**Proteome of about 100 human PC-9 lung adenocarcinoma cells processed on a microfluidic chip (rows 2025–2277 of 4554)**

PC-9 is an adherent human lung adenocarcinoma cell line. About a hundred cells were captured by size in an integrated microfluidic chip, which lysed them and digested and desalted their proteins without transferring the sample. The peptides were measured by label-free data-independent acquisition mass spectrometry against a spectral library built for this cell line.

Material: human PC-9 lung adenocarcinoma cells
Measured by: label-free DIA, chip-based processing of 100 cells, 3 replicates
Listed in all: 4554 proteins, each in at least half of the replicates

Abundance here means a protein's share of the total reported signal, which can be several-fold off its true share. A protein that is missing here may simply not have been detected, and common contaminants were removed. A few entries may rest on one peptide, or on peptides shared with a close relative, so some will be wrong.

Gene	Accession	Protein	Abundance (ppm)	Found in
GYS1	P13807	Glycogen [starch] synthase, muscle	53	3/3
CASP8	Q14790	Caspase-8	53	3/3
MRPS34	P82930	Small ribosomal subunit protein mS34	53	3/3
LRRC40	Q9H9A6	Leucine-rich repeat-containing protein 40	53	3/3
MAGEA2/MAGEA6	P43356	Melanoma-associated antigen 2	53	3/3
MORF4L2	Q15014	Mortality factor 4-like protein 2	53	3/3
LNPEP	Q9UIQ6	Leucyl-cystinyl aminopeptidase	53	3/3
TSPAN14	Q8NG11	Tetraspanin-14	53	3/3
SCO1	O75880	Protein SCO1 homolog, mitochondrial	52	3/3
SH3GLB1	Q9Y371	Endophilin-B1	52	3/3
PBK	Q96KB5	Lymphokine-activated killer T-cell-originated protein kinase	52	3/3
BAIAP2L1	Q9UHR4	BAR/IMD domain-containing adapter protein 2-like 1	52	3/3
PFKL	P17858	ATP-dependent 6-phosphofructokinase, liver type	52	3/3
NOP16	Q9Y3C1	Nucleolar protein 16	52	3/3
TRAPPC5	Q8IUR0	Trafficking protein particle complex subunit 5	52	3/3
MAN1B1	Q9UKM7	Endoplasmic reticulum mannosyl-oligosaccharide 1,2-alpha-mannosidase	52	3/3
PIP4K2C	Q8TBX8	Phosphatidylinositol 5-phosphate 4-kinase type-2 gamma	52	3/3
MFSD10	Q14728	Major facilitator superfamily domain-containing protein 10	52	3/3
RAD1	O60671	Cell cycle checkpoint protein RAD1	52	3/3
SCRN1	Q12765	Secernin-1	52	3/3
GMPPB	Q9Y5P6	Mannose-1-phosphate guanylyltransferase catalytic subunit beta	52	3/3
SRPK1	Q96SB4	SRSF protein kinase 1	52	3/3
BMS1	Q14692	Ribosome biogenesis protein BMS1 homolog	52	3/3
SDAD1	Q9NVU7	Protein SDA1 homolog	52	3/3
KIFBP	Q96EK5	KIF-binding protein	52	3/3
PPP1R8	Q12972	Nuclear inhibitor of protein phosphatase 1	52	3/3
MRPL41	Q8IXM3	Large ribosomal subunit protein mL41	52	3/3
LYRM7	Q5U5X0	Complex III assembly factor LYRM7	52	3/3
KLC1	Q07866	Kinesin light chain 1	52	3/3
GBE1	Q04446	1,4-alpha-glucan-branching enzyme	52	3/3
CDC73	Q6P1J9	Parafibromin	51	3/3
IGBP1	P78318	Immunoglobulin-binding protein 1	51	3/3
NSA2	O95478	Ribosome biogenesis protein NSA2 homolog	51	3/3
PLAA	Q9Y263	Phospholipase A-2-activating protein	51	3/3
PPP1R18	Q6NYC8	Phostensin	51	3/3
STAM	Q92783	Signal transducing adapter molecule 1	51	3/3
AP3D1	O14617	AP-3 complex subunit delta-1	51	3/3
FTSJ3	Q8IY81	pre-rRNA 2'-O-ribose RNA methyltransferase FTSJ3	51	3/3
EMSY	Q7Z589	BRCA2-interacting transcriptional repressor EMSY	51	3/3
REEP5	Q00765	Receptor expression-enhancing protein 5	51	3/3
MRE11	P49959	Double-strand break repair protein MRE11	51	3/3
HEXIM1	O94992	Protein HEXIM1	51	3/3
ABHD11	Q8NFV4	sn-1-specific diacylglycerol lipase ABHD11	51	3/3
SIGMAR1	Q99720	Sigma non-opioid intracellular receptor 1	51	3/3
WFS1	O76024	Wolframin	51	3/3
NAPG	Q99747	Gamma-soluble NSF attachment protein	51	3/3
MRPS9	P82933	Small ribosomal subunit protein uS9m	50	3/3
PRPS1	P60891	Ribose-phosphate pyrophosphokinase 1	50	3/3
GALNT12	Q8IXK2	Polypeptide N-acetylgalactosaminyltransferase 12	50	3/3
NAA20	P61599	N-alpha-acetyltransferase 20	50	3/3
ITPK1	Q13572	Inositol-tetrakisphosphate 1-kinase	50	3/3
RBM10	P98175	RNA-binding protein 10	50	3/3
PTK7	Q13308	Inactive tyrosine-protein kinase 7	50	3/3
PIH1D1	Q9NWS0	PIH1 domain-containing protein 1	50	3/3
GLUL	P15104	Glutamine synthetase	50	3/3
CCDC124	Q96CT7	Coiled-coil domain-containing protein 124	50	3/3
UAP1	Q16222	UDP-N-acetylhexosamine pyrophosphorylase	50	3/3
AP3S1	Q92572	AP-3 complex subunit sigma-1	50	3/3
RPL19	P84098	Large ribosomal subunit protein eL19	50	3/3
LARP4B	Q92615	La-related protein 4B	50	3/3
TSC22D2	O75157	TSC22 domain family protein 2	50	3/3
AK4	P27144	Adenylate kinase 4, mitochondrial	50	3/3
LANCL2	Q9NS86	LanC-like protein 2	50	3/3
CPD	O75976	Carboxypeptidase D	50	3/3
BCL2L1	Q07817	Bcl-2-like protein 1	49	3/3
RABEPK	Q7Z6M1	Rab9 effector protein with kelch motifs	49	3/3
PKN1	Q16512	Serine/threonine-protein kinase N1	49	3/3
SPR	P35270	Sepiapterin reductase	49	3/3
LPP	Q93052	Lipoma-preferred partner	49	3/3
TUBG1/TUBG2	P23258	Tubulin gamma-1 chain	49	3/3
NUP153	P49790	Nuclear pore complex protein Nup153	49	3/3
SMARCE1	Q969G3	SWI/SNF-related matrix-associated actin-dependent regulator of chromatin subfamily E member 1	49	3/3
TM9SF3	Q9HD45	Transmembrane 9 superfamily member 3	49	3/3
DBR1	Q9UK59	Lariat debranching enzyme	49	3/3
PLS1	Q14651	Plastin-1	49	3/3
RBM26	Q5T8P6	RNA-binding protein 26	49	3/3
CYBRD1	Q53TN4	Plasma membrane ascorbate-dependent reductase CYBRD1	49	3/3
MAP7D1	Q3KQU3	MAP7 domain-containing protein 1	49	3/3
PCYT2	Q99447	Ethanolamine-phosphate cytidylyltransferase	49	3/3
MARK3	P27448	MAP/microtubule affinity-regulating kinase 3	49	3/3
SUN2	Q9UH99	SUN domain-containing protein 2	49	3/3
CTSA	P10619	Lysosomal protective protein	49	3/3
DYNC1LI2	O43237	Cytoplasmic dynein 1 light intermediate chain 2	49	3/3
NFKB2	Q00653	Nuclear factor NF-kappa-B p100 subunit	49	3/3
RO60	P10155	RNA-binding protein RO60	49	3/3
MAP1S	Q66K74	Microtubule-associated protein 1S	49	3/3
WASL	O00401	Actin nucleation-promoting factor WASL	49	3/3
CYRIB	Q9NUQ9	CYFIP-related Rac1 interactor B	49	3/3
SUMF2	Q8NBJ7	Inactive C-alpha-formylglycine-generating enzyme 2	49	3/3
UBA5	Q9GZZ9	Ubiquitin-like modifier-activating enzyme 5	48	3/3
CMC2	Q9NRP2	COX assembly mitochondrial protein 2 homolog	48	3/3
ANAPC7	Q9UJX3	Anaphase-promoting complex subunit 7	48	3/3
NDUFA12	Q9UI09	NADH dehydrogenase [ubiquinone] 1 alpha subcomplex subunit 12	48	3/3
AFG2A	Q8NB90	ATPase family gene 2 protein homolog A	48	3/3
SMARCB1	Q12824	SWI/SNF-related matrix-associated actin-dependent regulator of chromatin subfamily B member 1	48	3/3
EVPL	Q92817	Envoplakin	48	3/3
EXOSC7	Q15024	Exosome complex component RRP42	48	3/3
PRAF2	O60831	PRA1 family protein 2	48	3/3
PROSER2	Q86WR7	Proline and serine-rich protein 2	48	3/3
HGH1	Q9BTY7	Protein HGH1 homolog	48	3/3
BTG3	Q14201	Protein BTG3	48	3/3
CHST14	Q8NCH0	Carbohydrate sulfotransferase 14	48	3/3
UTP3	Q9NQZ2	Something about silencing protein 10	48	3/3
NUP37	Q8NFH4	Nucleoporin Nup37	48	3/3
CDK4	P11802	Cyclin-dependent kinase 4	48	3/3
POLR2J/POLR2J2/POLR2J3	P52435	DNA-directed RNA polymerase II subunit RPB11-a	48	3/3
GPRC5B	Q9NZH0	G-protein coupled receptor family C group 5 member B	48	3/3
EIPR1	Q53HC9	EARP and GARP complex-interacting protein 1	48	3/3
RAB9A	P51151	Ras-related protein Rab-9A	48	3/3
PEDS1	A5PLL7	Plasmanylethanolamine desaturase 1	48	3/3
STARD10	Q9Y365	START domain-containing protein 10	47	3/3
MRPL9	Q9BYD2	Large ribosomal subunit protein bL9m	47	3/3
NHSL3	Q9P206	NHS-like protein 3	47	3/3
YKT6	O15498	Synaptobrevin homolog YKT6	47	3/3
CLCC1	Q96S66	Chloride channel CLIC-like protein 1	47	3/3
DKC1	O60832	H/ACA ribonucleoprotein complex subunit DKC1	47	3/3
SRP9	P49458	Signal recognition particle 9 kDa protein	47	3/3
NAA25	Q14CX7	N-alpha-acetyltransferase 25, NatB auxiliary subunit	47	3/3
GAK	O14976	Cyclin-G-associated kinase	47	3/3
MEMO1	Q9Y316	Protein MEMO1	47	3/3
CPSF3	Q9UKF6	Cleavage and polyadenylation specificity factor subunit 3	47	3/3
SULT2B1	O00204	Sulfotransferase 2B1	47	3/3
PTRH2	Q9Y3E5	Peptidyl-tRNA hydrolase 2, mitochondrial	47	3/3
LAS1L	Q9Y4W2	Ribosomal biogenesis protein LAS1L	47	3/3
RAE1	P78406	mRNA export factor RAE1	47	3/3
ATP6AP2	O75787	Renin receptor	47	3/3
TFB2M	Q9H5Q4	Dimethyladenosine transferase 2, mitochondrial	47	3/3
ACADM	P11310	Medium-chain specific acyl-CoA dehydrogenase, mitochondrial	47	3/3
CKLF	Q9UBR5	Chemokine-like factor	47	3/3
RABL3	Q5HYI8	Rab-like protein 3	47	3/3
SHPK	Q9UHJ6	Sedoheptulokinase	47	3/3
NAA35	Q5VZE5	N-alpha-acetyltransferase 35, NatC auxiliary subunit	47	3/3
HSDL2	Q6YN16	Hydroxysteroid dehydrogenase-like protein 2	47	3/3
BRI3BP	Q8WY22	BRI3-binding protein	47	3/3
SLC38A2	Q96QD8	Sodium-coupled neutral amino acid symporter 2	47	3/3
LAMC2	Q13753	Laminin subunit gamma-2	47	3/3
CHMP3	Q9Y3E7	Charged multivesicular body protein 3	47	3/3
RBMS2	Q15434	RNA-binding motif, single-stranded-interacting protein 2	47	3/3
ITPA	Q9BY32	Inosine triphosphate pyrophosphatase	47	3/3
RRP1B	Q14684	Ribosomal RNA processing protein 1 homolog B	47	3/3
PPP6R3	Q5H9R7	Serine/threonine-protein phosphatase 6 regulatory subunit 3	47	3/3
NECAP1	Q8NC96	Adaptin ear-binding coat-associated protein 1	46	3/3
UTP18	Q9Y5J1	U3 small nucleolar RNA-associated protein 18 homolog	46	3/3
PSMG1	O95456	Proteasome assembly chaperone 1	46	3/3
PAM16	Q9Y3D7	Mitochondrial import inner membrane translocase subunit TIM16	46	3/3
GNA11	P29992	Guanine nucleotide-binding protein subunit alpha-11	46	3/3
TMX3	Q96JJ7	Protein disulfide-isomerase TMX3	46	3/3
SAR1B	Q9Y6B6	Small COPII coat GTPase SAR1B	46	3/3
NFU1	Q9UMS0	NFU1 iron-sulfur cluster scaffold homolog, mitochondrial	46	3/3
GMDS	O60547	GDP-mannose 4,6 dehydratase	46	3/3
MAP4K4	O95819	Mitogen-activated protein kinase kinase kinase kinase 4	46	3/3
MRPS17	Q9Y2R5	Small ribosomal subunit protein uS17m	46	3/3
CPSF1	Q10570	Cleavage and polyadenylation specificity factor subunit 1	46	3/3
SPAG9	O60271	C-Jun-amino-terminal kinase-interacting protein 4	46	3/3
RBM42	Q9BTD8	RNA-binding protein 42	46	3/3
CLPTM1L	Q96KA5	Lipid scramblase CLPTM1L	46	3/3
ADI1	Q9BV57	Acireductone dioxygenase	46	3/3
NUP85	Q9BW27	Nuclear pore complex protein Nup85	46	3/3
LAMB1	P07942	Laminin subunit beta-1	46	3/3
GATB	O75879	Glutamyl-tRNA(Gln) amidotransferase subunit B, mitochondrial	46	3/3
SACM1L	Q9NTJ5	Phosphatidylinositol-3-phosphatase SAC1	46	3/3
SLC27A4	Q6P1M0	Long-chain fatty acid transport protein 4	46	3/3
PEX5	P50542	Peroxisomal targeting signal 1 receptor	46	3/3
PCK2	Q16822	Phosphoenolpyruvate carboxykinase [GTP], mitochondrial	45	3/3
SNRNP40	Q96DI7	U5 small nuclear ribonucleoprotein 40 kDa protein	45	3/3
SPANXD/SPANXB1/SPANXA1/…	Q9BXN6	Sperm protein associated with the nucleus on the X chromosome D	45	3/3
UTP15	Q8TED0	U3 small nucleolar RNA-associated protein 15 homolog	45	3/3
NAA10	P41227	N-alpha-acetyltransferase 10	45	3/3
HLTF	Q14527	Helicase-like transcription factor	45	3/3
ADAM9	Q13443	Disintegrin and metalloproteinase domain-containing protein 9	45	3/3
ARIH1	Q9Y4X5	E3 ubiquitin-protein ligase ARIH1	45	3/3
IMPA2	O14732	Inositol monophosphatase 2	45	3/3
EXOSC10	Q01780	Exosome complex component 10	45	3/3
KIFC1	Q9BW19	Kinesin-like protein KIFC1	45	3/3
SOD2	P04179	Superoxide dismutase [Mn], mitochondrial	45	3/3
NOL7	Q9UMY1	U3 small nucleolar RNA-associated protein NOL7	45	3/3
TAB1	Q15750	TGF-beta-activated kinase 1 and MAP3K7-binding protein 1	45	3/3
AP3M1	Q9Y2T2	AP-3 complex subunit mu-1	45	3/3
NIFK	Q9BYG3	MKI67 FHA domain-interacting nucleolar phosphoprotein	45	3/3
SLC52A2	Q9HAB3	Solute carrier family 52, riboflavin transporter, member 2	45	3/3
TOE1	Q96GM8	Target of EGR1 protein 1	45	3/3
ZC3H11A	O75152	Zinc finger CCCH domain-containing protein 11A	45	3/3
STRN	O43815	Striatin	45	3/3
CNOT2	Q9NZN8	CCR4-NOT transcription complex subunit 2	45	3/3
GPKOW	Q92917	G-patch domain and KOW motifs-containing protein	45	3/3
CFAP20	Q9Y6A4	Cilia- and flagella-associated protein 20	45	3/3
TMED8	Q6PL24	Protein TMED8	45	3/3
ELAC2	Q9BQ52	Zinc phosphodiesterase ELAC protein 2	45	3/3
ATP5MK	Q96IX5	ATP synthase F(0) complex subunit k, mitochondrial	45	3/3
LPCAT3	Q6P1A2	Lysophospholipid acyltransferase 5	45	3/3
PWP1	Q13610	Periodic tryptophan protein 1 homolog	44	3/3
UTRN	P46939	Utrophin	44	3/3
STAT3	P40763	Signal transducer and activator of transcription 3	44	3/3
EPHB2	P29323	Ephrin type-B receptor 2	44	3/3
ARHGEF2	Q92974	Rho guanine nucleotide exchange factor 2	44	3/3
ATP6V1D	Q9Y5K8	V-type proton ATPase subunit D	44	3/3
EARS2	Q5JPH6	Nondiscriminating glutamyl-tRNA synthetase EARS2, mitochondrial	44	3/3
WDR44	Q5JSH3	WD repeat-containing protein 44	44	3/3
CYB5R1	Q9UHQ9	NADH-cytochrome b5 reductase 1	44	3/3
SNX2	O60749	Sorting nexin-2	44	3/3
LSR	Q86X29	Lipolysis-stimulated lipoprotein receptor	44	3/3
NADK2	Q4G0N4	NAD kinase 2, mitochondrial	44	3/3
NOSIP	Q9Y314	Nitric oxide synthase-interacting protein	44	3/3
TOR1AIP1	Q5JTV8	Torsin-1A-interacting protein 1	44	3/3
PRPS2	P11908	Ribose-phosphate pyrophosphokinase 2	44	3/3
PGM3	O95394	Phosphoacetylglucosamine mutase	44	3/3
TRA2A	Q13595	Transformer-2 protein homolog alpha	44	3/3
ISG15	P05161	Ubiquitin-like protein ISG15	44	3/3
SRP54	P61011	Signal recognition particle subunit SRP54	44	3/3
POLDIP3	Q9BY77	Polymerase delta-interacting protein 3	44	3/3
RNF40	O75150	E3 ubiquitin-protein ligase BRE1B	44	3/3
LUZP1	Q86V48	Leucine zipper protein 1	44	3/3
ZFP36L1	Q07352	mRNA decay activator protein ZFP36L1	44	3/3
PTPMT1	Q8WUK0	Phosphatidylglycerophosphatase and protein-tyrosine phosphatase 1	44	3/3
MAP2K4	P45985	Dual specificity mitogen-activated protein kinase kinase 4	44	3/3
SPAG1	Q07617	Sperm-associated antigen 1	44	3/3
ATP1B3	P54709	Sodium/potassium-transporting ATPase subunit beta-3	44	3/3
SF1	Q15637	Splicing factor 1	44	3/3
DDX41	Q9UJV9	Probable ATP-dependent RNA helicase DDX41	44	3/3
THOC1	Q96FV9	THO complex subunit 1	44	3/3
ARF6	P62330	ADP-ribosylation factor 6	44	3/3
NUDT3	O95989	Diphosphoinositol polyphosphate phosphohydrolase 1	44	3/3
EXOC4	Q96A65	Exocyst complex component 4	43	3/3
PRKACA	P17612	cAMP-dependent protein kinase catalytic subunit alpha	43	3/3
PDPR	Q8NCN5	Pyruvate dehydrogenase phosphatase regulatory subunit, mitochondrial	43	3/3
NBN	O60934	Nibrin	43	3/3
SLC38A1	Q9H2H9	Sodium-coupled neutral amino acid symporter 1	43	3/3
HPF1	Q9NWY4	Histone PARylation factor 1	43	3/3
THOC6	Q86W42	THO complex subunit 6	43	3/3
MARCHF5	Q9NX47	E3 ubiquitin-protein ligase MARCHF5	43	3/3
DHRS4	Q9BTZ2	Dehydrogenase/reductase SDR family member 4	43	3/3
SIPA1	Q96FS4	Signal-induced proliferation-associated protein 1	43	3/3
ANKHD1	Q8IWZ3	Ankyrin repeat and KH domain-containing protein 1	43	3/3
PARD6B	Q9BYG5	Partitioning defective 6 homolog beta	43	3/3
FKBP3	Q00688	Peptidyl-prolyl cis-trans isomerase FKBP3	43	3/3
PFDN1	O60925	Prefoldin subunit 1	43	3/3
TRIP6	Q15654	Thyroid receptor-interacting protein 6	43	3/3
LAMTOR5	O43504	Ragulator complex protein LAMTOR5	43	3/3
FUCA1	P04066	Tissue alpha-L-fucosidase	43	2/3
TPMT	P51580	Thiopurine S-methyltransferase	43	3/3
CRTAP	O75718	Cartilage-associated protein	43	3/3
CLTB	P09497	Clathrin light chain B	43	3/3
MRPL1	Q9BYD6	Large ribosomal subunit protein uL1m	43	3/3
PEA15	Q15121	Astrocytic phosphoprotein PEA-15	43	3/3
POLR2A	P24928	DNA-directed RNA polymerase II subunit RPB1	43	3/3
DDX50	Q9BQ39	ATP-dependent RNA helicase DDX50	43	3/3
DENND10P1/DENND10	Q6NSW5	Putative DENN domain-containing protein 10 B	43	3/3
L2HGDH	Q9H9P8	L-2-hydroxyglutarate dehydrogenase, mitochondrial	43	3/3
ZNF384	Q8TF68	Zinc finger protein 384	43	3/3
ADD1	P35611	Alpha-adducin	43	3/3
COPS7B	Q9H9Q2	COP9 signalosome complex subunit 7b	43	3/3
TBC1D17	Q9HA65	TBC1 domain family member 17	43	3/3
SLC30A1	Q9Y6M5	Proton-coupled zinc antiporter SLC30A1	43	3/3